**ATP synthase gamma chain (atpG) in Clostridioides difficile**

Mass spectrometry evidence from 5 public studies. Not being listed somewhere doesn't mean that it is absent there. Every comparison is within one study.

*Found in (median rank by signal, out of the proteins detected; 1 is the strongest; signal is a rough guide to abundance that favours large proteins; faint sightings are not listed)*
  cultured cells (Clostridioides difficile with Agathobacter rectalis) [#460 of 1700 (1 study)]
  cultured cells [#510 of 1600 (3 studies, 420 to 570)]
  spores [#500 of 1100 (1 study)]

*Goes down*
  spores of Clostridioides difficile 630 vs vegetative cells of Clostridioides difficile 630 grown in culture; spores vs vegetative cells: 1.8× (n=3)